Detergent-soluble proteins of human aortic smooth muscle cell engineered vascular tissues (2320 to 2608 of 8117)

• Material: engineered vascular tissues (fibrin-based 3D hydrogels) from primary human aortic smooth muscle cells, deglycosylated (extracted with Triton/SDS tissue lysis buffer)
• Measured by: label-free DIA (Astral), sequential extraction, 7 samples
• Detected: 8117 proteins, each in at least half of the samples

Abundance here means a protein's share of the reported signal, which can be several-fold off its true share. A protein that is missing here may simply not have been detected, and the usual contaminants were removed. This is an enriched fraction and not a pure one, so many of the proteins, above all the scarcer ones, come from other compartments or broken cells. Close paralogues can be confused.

• Epidermal growth factor receptor substrate 15 (EPS15) [P42566] — 47 ppm
• GTP-binding protein Rheb (RHEB) [Q15382] — 47 ppm
• Exocyst complex component 6B (EXOC6B) [Q9Y2D4] — 47 ppm
• U1 small nuclear ribonucleoprotein C (SNRPC) [P09234] — 47 ppm
• Phosphatidylserine lipase ABHD16A (ABHD16A) [O95870] — 47 ppm
• Tubulin--tyrosine ligase-like protein 12 (TTLL12) [Q14166] — 47 ppm
• Importin-9 (IPO9) [Q96P70] — 47 ppm
• Vacuolar protein sorting-associated protein 16 homolog (VPS16) [Q9H269] — 47 ppm
• GDP-mannose 4,6 dehydratase (GMDS) [O60547] — 47 ppm
• ER membrane protein complex subunit 8 (EMC8) [O43402] — 47 ppm
• Secreted frizzled-related protein 1 (SFRP1) [Q8N474] — 47 ppm
• Glycogen debranching enzyme (AGL) [P35573] — 46 ppm
• 3-mercaptopyruvate sulfurtransferase (MPST) [P25325] — 46 ppm
• Cyclin-dependent kinase 11B (CDK11B) [P21127] — 46 ppm
• Nucleolar transcription factor 1 (UBTF) [P17480] — 46 ppm
• Nucleolar protein 56 (NOP56) [O00567] — 46 ppm
• Large ribosomal subunit protein bL19m (MRPL19) [P49406] — 46 ppm
• Protein argonaute-2 (AGO2) [Q6QME8] — 46 ppm
• Immunoglobulin lambda-like polypeptide 5 (IGLL5) [B9A064] — 46 ppm
• Syntaxin-4 (STX4) [Q12846] — 46 ppm
• Multifunctional methyltransferase subunit TRM112-like protein (TRMT112) [Q9UI30] — 46 ppm
• Serine/threonine-protein kinase 17A (STK17A) [Q9UEE5] — 46 ppm
• Methyl-CpG-binding protein 2 (MECP2) [P51608] — 46 ppm
• CCR4-NOT transcription complex subunit 1 (CNOT1) [A5YKK6] — 46 ppm
• COMM domain-containing protein 8 (COMMD8) [Q9NX08] — 46 ppm
• Probable bifunctional dTTP/UTP pyrophosphatase/methyltransferase protein (ASMTL) [O95671] — 46 ppm
• Septin-8 (SEPTIN8) [Q92599] — 46 ppm
• Thiopurine S-methyltransferase (TPMT) [P51580] — 46 ppm
• Small ribosomal subunit protein uS9m (MRPS9) [P82933] — 46 ppm
• Zinc finger protein-like 1 (ZFPL1) [O95159] — 46 ppm
• Peptidyl-prolyl cis-trans isomerase F, mitochondrial (PPIF) [P30405] — 46 ppm
• Syntaxin-5 (STX5) [Q13190] — 46 ppm
• Pyridoxine-5'-phosphate oxidase (PNPO) [Q9NVS9] — 46 ppm
• Ribosomal L1 domain-containing protein 1 (RSL1D1) [O76021] — 46 ppm
• Large ribosomal subunit protein uL22m (MRPL22) [Q9NWU5] — 46 ppm
• Nicotinate-nucleotide pyrophosphorylase [carboxylating] (QPRT) [Q15274] — 46 ppm
• Carbonic anhydrase 12 (CA12) [O43570] — 46 ppm
• Small ribosomal subunit protein mS29 (DAP3) [P51398] — 46 ppm
• Four and a half LIM domains protein 3 (FHL3) [Q13643] — 45 ppm
• STE20/SPS1-related proline-alanine-rich protein kinase (STK39) [Q9UEW8] — 45 ppm
• La-related protein 1 (LARP1) [Q6PKG0] — 45 ppm
• Dedicator of cytokinesis protein 5 (DOCK5) [Q9H7D0] — 45 ppm
• N-acetylglucosamine-6-phosphate deacetylase (AMDHD2) [Q9Y303] — 45 ppm
• Sorting nexin-5 (SNX5) [Q9Y5X3] — 45 ppm
• Nuclear pore complex protein Nup98-Nup96 (NUP98) [P52948] — 45 ppm
• Transcription elongation factor SPT4 (SUPT4H1) [P63272] — 45 ppm
• Cleavage stimulation factor subunit 2 (CSTF2) [P33240] — 45 ppm
• Liprin-alpha-1 (PPFIA1) [Q13136] — 45 ppm
• Peroxisomal membrane protein PEX14 (PEX14) [O75381] — 45 ppm
• Signal transducer and activator of transcription 2 (STAT2) [P52630] — 45 ppm
• Rab3 GTPase-activating protein catalytic subunit (RAB3GAP1) [Q15042] — 45 ppm
• WW domain-binding protein 11 (WBP11) [Q9Y2W2] — 45 ppm
• Interferon-induced GTP-binding protein Mx1 (MX1) [P20591] — 45 ppm, seen in 6 of 7
• Proteasome adapter and scaffold protein ECM29 (ECPAS) [Q5VYK3] — 45 ppm
• Long-chain fatty acid transport protein 1 (SLC27A1) [Q6PCB7] — 45 ppm
• Ubiquitin carboxyl-terminal hydrolase 4 (USP4) [Q13107] — 45 ppm
• Probable ATP-dependent RNA helicase DDX23 (DDX23) [Q9BUQ8] — 45 ppm
• Testican-1 (SPOCK1) [Q08629] — 45 ppm
• DBH-like monooxygenase protein 1 (MOXD1) [Q6UVY6] — 45 ppm
• Cell division cycle and apoptosis regulator protein 1 (CCAR1) [Q8IX12] — 45 ppm
• Pre-mRNA-processing-splicing factor 8 (PRPF8) [Q6P2Q9] — 45 ppm
• Short coiled-coil protein (SCOC) [Q9UIL1] — 45 ppm
• Core histone macro-H2A.1 (MACROH2A1) [O75367] — 45 ppm
• Diphosphoinositol polyphosphate phosphohydrolase 2 (NUDT4) [Q9NZJ9] — 45 ppm
• Acyl-CoA 6-desaturase (FADS2) [O95864] — 45 ppm
• COMM domain-containing protein 5 (COMMD5) [Q9GZQ3] — 45 ppm
• C-type lectin domain family 11 member A (CLEC11A) [Q9Y240] — 45 ppm
• DnaJ homolog subfamily C member 8 (DNAJC8) [O75937] — 44 ppm
• tRNA (guanine(10)-N(2))-methyltransferase TRMT11 (TRMT11) [Q7Z4G4] — 44 ppm
• U4/U6.U5 tri-snRNP-associated protein 1 (SART1) [O43290] — 44 ppm
• E3 ubiquitin-protein ligase TRIM21 (TRIM21) [P19474] — 44 ppm
• Heparan-alpha-glucosaminide N-acetyltransferase (HGSNAT) [Q68CP4] — 44 ppm
• Complement C1r subcomponent (C1R) [P00736] — 44 ppm
• Formylglycine-generating enzyme (SUMF1) [Q8NBK3] — 44 ppm
• Short/branched chain specific acyl-CoA dehydrogenase, mitochondrial (ACADSB) [P45954] — 44 ppm
• Methylmalonyl-CoA epimerase, mitochondrial (MCEE) [Q96PE7] — 44 ppm
• Trafficking protein particle complex subunit 1 (TRAPPC1) [Q17QI1] — 44 ppm
• Acyl-CoA synthetase short-chain family member 3, mitochondrial (ACSS3) [Q9H6R3] — 44 ppm
• Interleukin-33 (IL33) [O95760] — 44 ppm
• Acyl-coenzyme A diphosphatase NUDT19 (NUDT19) [A8MXV4] — 44 ppm
• Serine protease HTRA2, mitochondrial (HTRA2) [O43464] — 44 ppm
• Large ribosomal subunit protein bL21m (MRPL21) [Q7Z2W9] — 44 ppm
• ABC-type organic anion transporter ABCA8 (ABCA8) [O94911] — 44 ppm
• Mitochondrial import inner membrane translocase subunit Tim29 (TIMM29) [Q9BSF4] — 44 ppm
• VPS35 endosomal protein-sorting factor-like (VPS35L) [Q7Z3J2] — 44 ppm
• Dystroglycan 1 (DAG1) [Q14118] — 44 ppm
• Galactocerebrosidase (GALC) [P54803] — 44 ppm
• Proteasome subunit beta type-10 (PSMB10) [P40306] — 44 ppm
• CXADR-like membrane protein (CLMP) [Q9H6B4] — 44 ppm
• Double-stranded RNA-binding protein Staufen homolog 1 (STAU1) [O95793] — 44 ppm
• Small ribosomal subunit protein mS26 (MRPS26) [Q9BYN8] — 44 ppm
• Beta-catenin-like protein 1 (CTNNBL1) [Q8WYA6] — 44 ppm
• FAD-dependent oxidoreductase domain-containing protein 1 (FOXRED1) [Q96CU9] — 44 ppm
• 2-iminobutanoate/2-iminopropanoate deaminase (RIDA) [P52758] — 44 ppm
• Serine/threonine-protein phosphatase 2A 56 kDa regulatory subunit gamma isoform (PPP2R5C) [Q13362] — 44 ppm
• Helicase MOV-10 (MOV10) [Q9HCE1] — 44 ppm
• Microtubule-associated protein RP/EB family member 3 (MAPRE3) [Q9UPY8] — 44 ppm
• Zinc finger protein 529 (ZNF529) [Q6P280] — 44 ppm, seen in 6 of 7
• NADH dehydrogenase [ubiquinone] 1 alpha subcomplex assembly factor 3 (NDUFAF3) [Q9BU61] — 43 ppm
• Mitochondrial fission 1 protein (FIS1) [Q9Y3D6] — 43 ppm
• MOB-like protein phocein (MOB4) [Q9Y3A3] — 43 ppm
• Cullin-3 (CUL3) [Q13618] — 43 ppm
• Tumor necrosis factor receptor superfamily member 6 (FAS) [P25445] — 43 ppm
• Large ribosomal subunit protein uL11m (MRPL11) [Q9Y3B7] — 43 ppm
• TBC1 domain family member 13 (TBC1D13) [Q9NVG8] — 43 ppm
• Eukaryotic translation initiation factor 1 (EIF1) [P41567] — 43 ppm
• von Willebrand factor A domain-containing protein 5A (VWA5A) [O00534] — 43 ppm
• Lysophosphatidylcholine acyltransferase 2 (LPCAT2) [Q7L5N7] — 43 ppm
• Peptidyl-prolyl cis-trans isomerase-like 3 (PPIL3) [Q9H2H8] — 43 ppm
• Aldehyde dehydrogenase family 16 member A1 (ALDH16A1) [Q8IZ83] — 43 ppm
• Leucine-rich repeats and immunoglobulin-like domains protein 1 (LRIG1) [Q96JA1] — 43 ppm
• Stromal membrane-associated protein 2 (SMAP2) [Q8WU79] — 43 ppm
• RAB11-binding protein RELCH (RELCH) [Q9P260] — 43 ppm
• U5 small nuclear ribonucleoprotein 200 kDa helicase (SNRNP200) [O75643] — 43 ppm
• Leucine carboxyl methyltransferase 1 (LCMT1) [Q9UIC8] — 43 ppm
• Ferric-chelate reductase 1 (FRRS1) [Q6ZNA5] — 43 ppm
• UPF0598 protein C8orf82 (C8orf82) [Q6P1X6] — 43 ppm
• Leucine zipper transcription factor-like protein 1 (LZTFL1) [Q9NQ48] — 43 ppm
• Coiled-coil domain-containing protein 6 (CCDC6) [Q16204] — 43 ppm
• Lumican (LUM) [P51884] — 43 ppm
• Hepatoma-derived growth factor-related protein 3 (HDGFL3) [Q9Y3E1] — 43 ppm
• Bcl-2-like protein 13 (BCL2L13) [Q9BXK5] — 43 ppm
• Protein Dr1 (DR1) [Q01658] — 43 ppm
• Large ribosomal subunit protein uL4m (MRPL4) [Q9BYD3] — 43 ppm
• Methyltransferase-like 26 (METTL26) [Q96S19] — 43 ppm
• Ribonucleoprotein PTB-binding 1 (RAVER1) [Q8IY67] — 43 ppm
• RUS family member 1 (RUSF1) [Q96GQ5] — 43 ppm
• Disks large homolog 1 (DLG1) [Q12959] — 43 ppm
• Ubiquitin conjugation factor E4 A (UBE4A) [Q14139] — 43 ppm
• ATP-dependent RNA helicase DDX39A (DDX39A) [O00148] — 43 ppm
• DnaJ homolog subfamily A member 3, mitochondrial (DNAJA3) [Q96EY1] — 43 ppm
• Thioredoxin, mitochondrial (TXN2) [Q95108] — 42 ppm
• Transmembrane protein 205 (TMEM205) [Q6UW68] — 42 ppm
• NHL repeat-containing protein 2 (NHLRC2) [Q8NBF2] — 42 ppm
• WW domain-binding protein 2 (WBP2) [Q969T9] — 42 ppm
• Protein OS-9 (OS9) [Q13438] — 42 ppm
• Charged multivesicular body protein 2b (CHMP2B) [Q9UQN3] — 42 ppm
• Vesicle transport protein SEC20 (BNIP1) [Q12981] — 42 ppm
• COMM domain-containing protein 2 (COMMD2) [Q86X83] — 42 ppm
• Protein NDRG3 (NDRG3) [Q9UGV2] — 42 ppm
• Rho guanine nucleotide exchange factor 6 (ARHGEF6) [Q15052] — 42 ppm
• Echinoderm microtubule-associated protein-like 3 (EML3) [Q32P44] — 42 ppm
• Transforming growth factor beta activator LRRC32 (LRRC32) [Q14392] — 42 ppm
• Cadherin-11 (CDH11) [P55287] — 42 ppm
• 7SK snRNA methylphosphate capping enzyme (MEPCE) [Q7L2J0] — 42 ppm
• Zinc finger protein 185 (ZNF185) [O15231] — 42 ppm
• Pyrroline-5-carboxylate reductase 1, mitochondrial (PYCR1) [P32322] — 42 ppm
• Splicing factor 3B subunit 6 (SF3B6) [Q9Y3B4] — 42 ppm
• BRISC complex subunit Abraxas 2 (ABRAXAS2) [Q15018] — 42 ppm
• Thioredoxin-related transmembrane protein 2 (TMX2) [Q9Y320] — 42 ppm
• GPI-anchor transamidase (PIGK) [Q92643] — 42 ppm
• Nuclear pore complex protein Nup50 (NUP50) [Q9UKX7] — 42 ppm
• Protein spinster homolog 1 (SPNS1) [Q9H2V7] — 42 ppm
• Heme oxygenase 2 (HMOX2) [P30519] — 42 ppm
• LIM and cysteine-rich domains protein 1 (LMCD1) [Q9NZU5] — 42 ppm
• Nucleotidyltransferase MB21D2 (MB21D2) [Q8IYB1] — 42 ppm
• ATP-dependent clpX-like chaperone, mitochondrial (CLPX) [O76031] — 42 ppm
• Lys-63-specific deubiquitinase BRCC36 (BRCC3) [P46736] — 42 ppm
• GRB10-interacting GYF protein 2 (GIGYF2) [Q6Y7W6] — 42 ppm
• Glycosyltransferase 8 domain-containing protein 1 (GLT8D1) [Q68CQ7] — 42 ppm
• NHL repeat-containing protein 3 (NHLRC3) [Q5JS37] — 42 ppm
• Guanine nucleotide exchange factor MSS4 (RABIF) [P47224] — 42 ppm
• Integral membrane protein 2B (ITM2B) [Q9Y287] — 42 ppm
• Inositol polyphosphate 4-phosphatase type II (INPP4B) [O15327] — 42 ppm
• Protein Niban 1 (NIBAN1) [Q9BZQ8] — 42 ppm
• THO complex subunit 1 (THOC1) [Q96FV9] — 42 ppm
• Angiotensinogen (AGT) [P01019] — 42 ppm
• BolA-like protein 2 (BOLA2) [Q9H3K6] — 42 ppm
• Proteasome inhibitor PI31 subunit (PSMF1) [Q92530] — 42 ppm
• Nucleolar and coiled-body phosphoprotein 1 (NOLC1) [Q14978] — 42 ppm
• Importin subunit alpha-4 (KPNA3) [O00505] — 42 ppm
• SNARE-associated protein Snapin (SNAPIN) [O95295] — 42 ppm
• Ribosome quality control complex subunit NEMF (NEMF) [O60524] — 42 ppm
• B-cell receptor-associated protein 29 (BCAP29) [Q9UHQ4] — 42 ppm
• Glutamate--cysteine ligase regulatory subunit (GCLM) [P48507] — 42 ppm
• Small COPII coat GTPase SAR1B (SAR1B) [Q9Y6B6] — 41 ppm
• Rho-associated protein kinase 2 (ROCK2) [O75116] — 41 ppm
• Neurogenic locus notch homolog protein 2 (NOTCH2) [Q04721] — 41 ppm
• 3-hydroxyisobutyrate dehydrogenase, mitochondrial (HIBADH) [P31937] — 41 ppm
• GPI-anchor transamidase component GPAA1 (GPAA1) [O43292] — 41 ppm
• m7GpppX diphosphatase (DCPS) [Q96C86] — 41 ppm
• Chloride channel CLIC-like protein 1 (CLCC1) [Q96S66] — 41 ppm
• Probable N-acetyltransferase 14 (NAT14) [Q8WUY8] — 41 ppm
• Small ribosomal subunit protein mS22 (MRPS22) [P82650] — 41 ppm
• TOM1-like protein 2 (TOM1L2) [Q6ZVM7] — 41 ppm
• Arpin (ARPIN) [Q7Z6K5] — 41 ppm
• Large ribosomal subunit protein mL53 (MRPL53) [Q96EL3] — 41 ppm
• Zinc finger RNA-binding protein (ZFR) [Q96KR1] — 41 ppm
• Phospholipid scramblase 3 (PLSCR3) [Q9NRY6] — 41 ppm
• NudC domain-containing protein 1 (NUDCD1) [Q96RS6] — 41 ppm
• Delta(24)-sterol reductase (DHCR24) [Q15392] — 41 ppm
• Supervillin (SVIL) [O95425] — 41 ppm
• Antigen peptide transporter 2 (TAP2) [Q03519] — 41 ppm
• Leucine-rich repeat flightless-interacting protein 1 (LRRFIP1) [Q32MZ4] — 41 ppm
• Nuclear pore complex protein Nup93 (NUP93) [Q8N1F7] — 41 ppm
• Rab GTPase-activating protein 1 (RABGAP1) [Q9Y3P9] — 41 ppm
• Carboxymethylenebutenolidase homolog (CMBL) [Q96DG6] — 41 ppm
• SPRY domain-containing protein 7 (SPRYD7) [Q5W111] — 41 ppm
• Ubiquitin-like modifier-activating enzyme 5 (UBA5) [Q9GZZ9] — 41 ppm
• Double-strand break repair protein MRE11 (MRE11) [P49959] — 41 ppm
• TBC domain-containing protein kinase-like protein (TBCK) [Q8TEA7] — 41 ppm
• Acyl-coenzyme A thioesterase 8 (ACOT8) [O14734] — 41 ppm
• Transmembrane emp24 domain-containing protein 3 (TMED3) [Q9Y3Q3] — 41 ppm
• Erbin (ERBIN) [Q96RT1] — 41 ppm
• Cytosolic purine 5'-nucleotidase (NT5C2) [P49902] — 40 ppm
• Caspase-7 (CASP7) [P55210] — 40 ppm
• Cytochrome c oxidase assembly factor 6 homolog (COA6) [Q5JTJ3] — 40 ppm
• DCC-interacting protein 13-beta (APPL2) [Q8NEU8] — 40 ppm
• Epidermal growth factor receptor substrate 15-like 1 (EPS15L1) [Q9UBC2] — 40 ppm
• COMM domain-containing protein 3 (COMMD3) [Q9UBI1] — 40 ppm
• TBC1 domain family member 2A (TBC1D2) [Q9BYX2] — 40 ppm
• TSC22 domain family protein 1 (TSC22D1) [Q15714] — 40 ppm
• Vesicle-associated membrane protein 5 (VAMP5) [O95183] — 40 ppm
• U6 snRNA-associated Sm-like protein LSm6 (LSM6) [P62312] — 40 ppm
• Cdc42-interacting protein 4 (TRIP10) [Q15642] — 40 ppm
• U1 small nuclear ribonucleoprotein A (SNRPA) [P09012] — 40 ppm
• ATP-dependent RNA helicase DDX42 (DDX42) [Q86XP3] — 40 ppm
• Rho-related GTP-binding protein RhoE (RND3) [P61587] — 40 ppm
• Ribonucleases P/MRP protein subunit POP1 (POP1) [Q99575] — 40 ppm
• Protein bicaudal C homolog 1 (BICC1) [Q9H694] — 40 ppm
• Adenylate kinase 4, mitochondrial (AK4) [P27144] — 40 ppm
• Carboxypeptidase E (CPE) [P16870] — 40 ppm, seen in 6 of 7
• Large ribosomal subunit protein mL44 (MRPL44) [Q9H9J2] — 40 ppm
• Ubiquitin-conjugating enzyme E2 R1 (CDC34) [P49427] — 40 ppm
• E3 ubiquitin-protein ligase TRIM22 (TRIM22) [Q8IYM9] — 40 ppm
• Oxysterol-binding protein-related protein 1 (OSBPL1A) [Q9BXW6] — 40 ppm
• Histone H2A.Z (H2AZ1/H2AZ2) [P0C0S4] — 40 ppm
• Mitochondrial import inner membrane translocase subunit Tim8 A (TIMM8A) [O60220] — 40 ppm
• Cyclin-dependent kinase 5 (CDK5) [Q00535] — 40 ppm
• Cyclin-dependent kinase 4 (CDK4) [P11802] — 40 ppm
• Vacuolar protein sorting-associated protein 45 (VPS45) [Q9NRW7] — 40 ppm
• Transmembrane protein 192 (TMEM192) [Q8IY95] — 40 ppm
• Microtubule-associated protein RP/EB family member 2 (MAPRE2) [Q15555] — 40 ppm
• Serine dehydratase-like (SDSL) [Q96GA7] — 39 ppm
• Adhesion G protein-coupled receptor E5 (ADGRE5) [P48960] — 39 ppm
• Nuclear pore complex protein Nup155 (NUP155) [O75694] — 39 ppm
• ADP-ribosylation factor GTPase-activating protein 2 (ARFGAP2) [Q8N6H7] — 39 ppm
• Tyrosine-protein phosphatase non-receptor type 12 (PTPN12) [Q05209] — 39 ppm
• Heat shock factor-binding protein 1 (HSBP1) [O75506] — 39 ppm
• Programmed cell death protein 4 (PDCD4) [Q53EL6] — 39 ppm
• ATP-binding cassette sub-family F member 2 (ABCF2) [Q9UG63] — 39 ppm
• Trafficking protein particle complex subunit 4 (TRAPPC4) [Q9Y296] — 39 ppm
• Collectin-12 (COLEC12) [Q5KU26] — 39 ppm
• Large ribosomal subunit protein uL3m (MRPL3) [P09001] — 39 ppm
• Endoplasmic reticulum metallopeptidase 1 (ERMP1) [Q7Z2K6] — 39 ppm
• ERI1 exoribonuclease 3 (ERI3) [A6QLH5] — 39 ppm
• Integrin-linked kinase-associated serine/threonine phosphatase 2C (ILKAP) [Q9H0C8] — 39 ppm
• Exosome RNA helicase MTR4 (MTREX) [P42285] — 39 ppm
• Mitochondrial import inner membrane translocase subunit TIM14 (DNAJC19) [Q96DA6] — 39 ppm
• Large ribosomal subunit protein uL2m (MRPL2) [Q5T653] — 39 ppm
• Zinc finger CCCH-type antiviral protein 1 (ZC3HAV1) [Q7Z2W4] — 39 ppm
• Thymidine kinase 2, mitochondrial (TK2) [O00142] — 39 ppm
• Glycogen synthase kinase-3 beta (GSK3B) [P49841] — 39 ppm
• Actin-related protein 10 (ACTR10) [Q9NZ32] — 39 ppm
• DNA damage-binding protein 2 (DDB2) [Q92466] — 39 ppm
• N-alpha-acetyltransferase 10 (NAA10) [P41227] — 39 ppm
• Signal transducing adapter molecule 2 (STAM2) [O75886] — 39 ppm
• Endonuclease G, mitochondrial (ENDOG) [Q14249] — 39 ppm
• Epidermal growth factor receptor kinase substrate 8 (EPS8) [Q12929] — 39 ppm
• Surfeit locus protein 1 (SURF1) [Q15526] — 39 ppm
• Rab11 family-interacting protein 5 (RAB11FIP5) [Q9BXF6] — 39 ppm
• Transmembrane 7 superfamily member 3 (TM7SF3) [Q9NS93] — 39 ppm
• Vacuolar protein sorting-associated protein 4B (VPS4B) [O75351] — 39 ppm
• Nuclear pore complex protein Nup133 (NUP133) [Q8WUM0] — 39 ppm
• Glycolipid transfer protein (GLTP) [Q9NZD2] — 39 ppm
• ELMO domain-containing protein 2 (ELMOD2) [Q8IZ81] — 39 ppm
• Pleiotropic regulator 1 (PLRG1) [O43660] — 39 ppm
• Translation initiation factor eIF2B subunit delta (EIF2B4) [Q9UI10] — 39 ppm
• RNA-binding protein 10 (RBM10) [P98175] — 39 ppm
• Serine/threonine-protein phosphatase 5 (PPP5C) [P53041] — 39 ppm
• Cleavage stimulation factor subunit 1 (CSTF1) [Q05048] — 39 ppm
• Stonin-1 (STON1) [Q9Y6Q2] — 38 ppm
• Golgin subfamily A member 4 (GOLGA4) [Q13439] — 38 ppm
• Serine/threonine-protein phosphatase CPPED1 (CPPED1) [Q9BRF8] — 38 ppm
• Small ribosomal subunit protein mS39 (PTCD3) [Q96EY7] — 38 ppm
• EH domain-containing protein 3 (EHD3) [Q9NZN3] — 38 ppm
• Small ribosomal subunit protein uS12m (MRPS12) [O15235] — 38 ppm
• Leucine-rich repeat-containing protein 17 (LRRC17) [Q8N6Y2] — 38 ppm
• Protein O-glucosyltransferase 2 (POGLUT2) [Q6UW63] — 38 ppm
• Ubiquitin-like modifier-activating enzyme ATG7 (ATG7) [O95352] — 38 ppm
• GPI-anchor transamidase component PIGT (PIGT) [Q969N2] — 38 ppm
• Neuronal growth regulator 1 (NEGR1) [Q7Z3B1] — 38 ppm
• Gasdermin-D (GSDMD) [P57764] — 38 ppm
• Nucleoporin Nup37 (NUP37) [Q8NFH4] — 38 ppm
• Charged multivesicular body protein 4a (CHMP4A) [Q9BY43] — 38 ppm
• Trafficking protein particle complex subunit 6B (TRAPPC6B) [Q32L78] — 38 ppm
• Charged multivesicular body protein 1a (CHMP1A) [Q9HD42] — 38 ppm
• Luc7-like protein 3 (LUC7L3) [O95232] — 38 ppm
• Mitochondrial inner membrane protein Mpv17 (MPV17) [P39210] — 38 ppm